== Metabolites in cecal contents of germ-free C57BL/6J mice ==

Cecal contents were collected from male C57BL/6J mice raised germ-free and gavaged with sterile culture medium only. These mice are the uncolonized baseline for a study of the gut bacterium Eggerthella lenta, and small polar metabolites were measured by hydrophilic interaction LC-MS in positive ion mode.

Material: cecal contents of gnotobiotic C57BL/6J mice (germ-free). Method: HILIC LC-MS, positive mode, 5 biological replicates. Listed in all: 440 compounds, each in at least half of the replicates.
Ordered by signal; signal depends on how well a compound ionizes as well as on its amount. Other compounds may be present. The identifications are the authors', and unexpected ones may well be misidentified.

Rank	Metabolite
1	Creatinine
2	Choline
3	Proline
4	Creatine
5	Arginine
6	Glutamic acid
7	Urea
8	Betaine
9	Lysine
10	LPC 16:0
11	4-Guanidinobutyric acid
12	Leucine
13	Threonine
14	Glutamine
15	Pro-Hyp
16	Histidine
17	N-Carboxyethyl-gamma-aminobutyric acid
18	N6,N6,N6-Trimethyllysine
19	Isoleucine
20	Pro-Ala
21	Hydroxyproline
22	Asp-Lys
23	LPC 18:2
24	Asp-Gly
25	Dimethylarginine
26	Thiamine
27	Asp-Glu
28	Asparagine
29	N-Acetylhistidine
30	Carnitine
31	Phenylalanine
32	N2-Acetyllysine
33	Cyclo(His-Pro)
34	Nicotinic acid
35	Hypoxanthine
36	Asp-Ile
37	LPC 18:1
38	Nicotinamide riboside
39	Val-Lys
40	7-Methyladenine
41	Prolylglycine
42	Pro-Thr
43	LPC 18:0
44	Asp-Arg
45	Alanine
46	Asp-Ser
47	Methionine
48	Serine
49	Urocanic acid
50	Cytosine
51	Glycerophosphocholine
52	Genistein
53	1-Methylnicotinamide
54	Glycitein
55	Pro-Val
56	7-Methylguanine
57	CAR 2:0
58	Pelargonidin
59	Valine
60	Histamine
61	CAR 5:0
62	Pro-Pro
63	gamma-Glu-epsilon-Lys
64	Ile-Ile-Arg
65	Leu-Pro
66	Pantothenic acid
67	Citrulline
68	Asp-Asp
69	Gly-Val
70	Tryptophan
71	9(10)-EpOME
72	N6,N6-Dimethyllysine
73	Pro-Gln
74	Guanine
75	Pro-Ser
76	Asp-His
77	Methionine sulfoxide
78	Trigonelline
79	Val-Ile
80	N2,N2-Dimethylguanosine
81	N6-Acetyllysine
82	Ectoine
83	3-Hydroxyoleylcarnitine
84	5-Methylcytosine
85	Pyroglutamyl-Met
86	Pro-Glu
87	Lactose
88	Aspartic acid
89	Ile-Lys
90	Nipecotic acid
91	Val-Glu
92	Tyrosine
93	1-Methylguanosine
94	Inosine
95	Methylguanidine
96	Glycyl-proline
97	Ile-Pro
98	Valyl-Threonine
99	Histidyl-Alanine
100	His-Gly
101	Pyroglutamyl-valine
102	Ile-Ile
103	Ethanolamine
104	N6-Methyllysine
105	His-Met
106	S-Succinylcysteine
107	Lys-Val
108	Gly-Pro-Ala
109	1-Methyladenosine
110	N-Methylglutamic acid
111	Valyl-Valine
112	N-Acetylglutamine
113	LPE 18:1
114	Pipecolic acid
115	Aspartylglycyllysine
116	Isocytosine
117	Guanosine
118	LPC O-16:1
119	N-Methylthreonine
120	Cystine
121	gamma-Glutamylleucine
122	4,6-Diamino-5-formamidopyrimidine
123	Tyr-Arg
124	Gly-Glu
125	LPE 18:0
126	LPC 22:6
127	Cyclo(Asn-Pro)
128	Taurocholic acid
129	His-Thr
130	Linoleoyl ethanolamide
131	pyroGlu-Pro
132	LPC O-16:0
133	Stachydrine
134	Ferulic acid methyl ester
135	CAR 6:0
136	LPC 16:1
137	CAR 4:0
138	LPE 16:0
139	His-Gln
140	Gly-Arg
141	Val-Arg
142	Gly-His
143	Aminoadipic acid
144	S-Sulfocysteine
145	Gly-Thr
146	Ile-Arg
147	Agmatine
148	His-Leu
149	Gly-Glu-Arg
150	Xanthine
151	2'-Deoxycytidine
152	Alanyl-lysine
153	Glucosamine
154	Phe-Pro
155	Leu-Lys
156	TRH free acid
157	Asp-Pro
158	N-Monomethylarginine
159	Pro-His
160	Leu-Arg
161	Malonylcarnitine
162	LPC 17:0
163	Gly-Lys
164	Taurine
165	5-(Galactosylhydroxy)-lysine
166	Ala-Asp-Lys
167	Deoxyguanosine
168	His-Val
169	CAR 14:0
170	Maltotriose
171	N-Methylhistidine
172	Deoxycarnitine
173	CAR 3:0
174	Lys-Pro
175	N-Acetylornithine
176	Thr-Ala
177	Gly-Ser
178	Thymine
179	Alanyl-isoleucine
180	His-Ile
181	Adenine
182	Arg-Glu
183	Pro-Lys
184	Ergothioneine
185	Ala-Thr
186	Saccharopine
187	Glu-Gln
188	Thr-Thr
189	Thr-Val
190	Asp-Asp-Lys
191	CAR 18:2
192	PC 16:0_18:2
193	His-Ser
194	LPC O-18:1
195	His-Pro
196	Ser-Ala
197	CAR 8:0
198	Homocitrulline
199	Asn-Ile-Lys
200	His-Glu
201	Ala-Leu
202	CAR 12:0
203	5-Methyl-2'-deoxycytidine
204	Phe-Ala
205	1-Methylhistamine
206	Xylobiose
207	Met-Gln
208	Val-Ser
209	Lys-Thr
210	Galactosamine
211	Imidazoleacetic acid
212	His-Asn
213	Demethoxycentaureidin 7-O-rutinoside
214	Adenosine
215	Leu-Glu
216	Arginyl-alanine
217	Thr-Asp-Lys
218	Asparaginyl-arginine
219	Thr-Gly-Lys
220	Thr-Arg
221	Ile-Ser
222	N-Acetyltryptophan
223	CAR 16:0
224	Val-His
225	5-Methylcytidine
226	Palmitoyl ethanolamide
227	Phe-Thr
228	Isovitexin
229	Coproporphyrin III
230	4-Hydroxyquinoline
231	gamma-Glutamylglutamic acid
232	LPC 14:0
233	Phe-Lys
234	6''-O-Acetyldaidzin
235	Deoxyinosine
236	Asp-Asp-Arg
237	Gln-Gln
238	Ser-Lys
239	Ser-Gly
240	Glu-Leu
241	Pyridoxamine
242	Arginyl-proline
243	Leu-Gln
244	gamma-Glutamylmethionine
245	Gly-Ala-Arg
246	Melezitose
247	Alanyl-Glutamic acid
248	N,N'-Diacetylchitobiose
249	Pro-Arg
250	Tyr-Ile
251	CAR 10:0
252	Phe-Val
253	Lanthionine
254	Phe-Arg
255	Glutaminyl-Glutamic acid
256	Gln-Ala
257	Thr-Val-Lys
258	Ile-His
259	gamma-Glutamylglutamine
260	Gly-Gly-Lys
261	CAR 18:1
262	Glutamyl-Alanine
263	GABA
264	Cytidine
265	Ser-Gly-Arg
266	Wogonoside
267	Thr-Gln
268	2'-O-Methylcytidine
269	4-Pyridoxic acid
270	5-Hydroxylysine
271	Ile-Ile-Lys
272	Ser-Val
273	Ile-Gln
274	Lys-Ile
275	Carnosine
276	7,8-Dihydrobiopterin
277	Gly-Asp-Arg
278	Ala-Pro
279	LPC 20:2
280	Diosmin
281	Diethanolamine
282	Ala-Val-Lys
283	Lys-Leu
284	Phenylacetylglutamine
285	Pyridoxine
286	Phe-Gln
287	Glycyl-Phenylalanine
288	Asn-Glu-Lys
289	Met-Lys
290	Thr-Pro-Lys
291	Tyr-Lys
292	Putrescine
293	Gln-Thr
294	Asp-Leu-Lys
295	Phe-Gly
296	CAR 16:0;OH
297	Triethanolamine
298	Arg-Val
299	Phe-Leu
300	Leu-His
301	Vitexin
302	Phe-Ile
303	Ala-Ala-Arg
304	Ser-Leu-Lys
305	Ala-Gly-Lys
306	Ser-Ser
307	Gln-Val
308	5'-Methylthioadenosine
309	Asp-Gly-Arg
310	Pyridoxal
311	Phytosphingosine
312	Gly-Pro-Lys
313	S-Adenosylmethionine
314	Ala-Glu-Lys
315	Indole-6-carboxaldehyde
316	Ala-Gln
317	MG 18:3
318	Sucrose
319	Met-Ile
320	His-Asp
321	Gln-Lys
322	Phe-Ser
323	6-Biopterin
324	N-Acetylmannosamine
325	Glu-Thr
326	Gly-Ile-Lys
327	Anserine
328	Leu-Phe
329	PC 18:2_18:2
330	Ala-Ile-Arg
331	Val-Gly-Lys
332	Thr-His
333	Spermine
334	Ala-Leu-Lys
335	Leu-Pro-Lys
336	Ser-Pro-Arg
337	Lys-Asp-Lys
338	Thr-Glu-Lys
339	Guanidinosuccinic acid
340	Ser-Gln
341	Val-Ile-Lys
342	N-Acetylcarnosine
343	Ala-Phe
344	Cer 18:1;O2/18:0
345	Gln-Ile-Lys
346	Tyrosyl-Valine
347	Leu-Leu-Lys
348	Kynurenic acid
349	Ser-His
350	Thr-Leu-Lys
351	Trp-Ile
352	Leu-Ile-Lys
353	Arg-Leu
354	Tyr-Glu
355	LPC 20:0
356	Ser-Val-Lys
357	Gln-Leu-Lys
358	Thr-Ile-Lys
359	Gly-Leu-Lys
360	Val-Leu-Lys
361	Ala-Ile-Lys
362	Methionyl-Valine
363	LPC 24:1
364	1-Acetylimidazole
365	Tyr-Leu-Lys
366	Ser-Ile-Lys
367	Ala-Pro-Arg
368	Biliverdin
369	Lys-Lys
370	Ile-Gly-Lys
371	Asn-Ser
372	TMAO
373	N-Acetylcytidine
374	LPC 19:0
375	Valyl-tryptophan
376	Sissotrin
377	Thr-Glu
378	Spinosine
379	Gln-Arg
380	Kaempferol 3-O-rutinoside
381	Gln-Val-Lys
382	Mannotriose
383	Gly-Ile-Arg
384	Valyl-Methionine
385	Asparaginyl-Valine
386	Glu-Leu-Lys
387	Gln-Ser
388	CAR 4:0;OH
389	Leu-Met
390	His-Lys
391	Leu-Glu-Lys
392	Leu-Ala-Lys
393	Leu-Ile-Arg
394	Leu-Trp
395	Asn-Gly-Lys
396	Gln-Glu-Lys
397	His-Tyr
398	PC 16:0_20:5
399	Uracil
400	Xanthosine
401	Galactotetraose
402	3-Methylcytidine
403	Val-Leu-Arg
404	Thymidine
405	Thr-Gly-Arg
406	Trp-Lys
407	Ala-Ala-Lys
408	Gly-Gln-Arg
409	N2-Methylguanosine
410	His-His
411	PC 16:0_22:6
412	Thr-Ser-Lys
413	Val-Ala-Lys
414	Ser-Pro-Lys
415	Ile-Pro-Ile
416	Asn-Pro-Lys
417	Leucyl-Tyrosine
418	Riboflavin
419	N-Acetylglucosamine
420	Ile-Glu-Lys
421	Ser-Arg
422	Phe-Glu-Arg
423	Met-Gln-Lys
424	Tyr-Ser
425	CAR 5:0;OH
426	Met-Trp
427	Leu-Ala-Arg
428	PC 18:1_18:1
429	His-Arg
430	Arg-Lys
431	Ile-Val-Arg
432	Ala-Glu-Arg
433	Pro-Ala-Lys
434	Phenylacetaldehyde
435	Val-Val-Lys
436	Leu-Leu-Arg
437	Met-Arg
438	Lys-Pro-Lys
439	PC 18:1_14:0
440	Ala-Phe-Lys

Creatinine and choline give the strongest signals, followed by free amino acids such as proline, arginine and glutamate and many short peptides from dietary and host protein. Soy isoflavones such as genistein and glycitein come from the plant-based chow. Germ-free mice have an enlarged cecum full of undigested material, so these contents are shaped by diet and host secretions without microbial breakdown.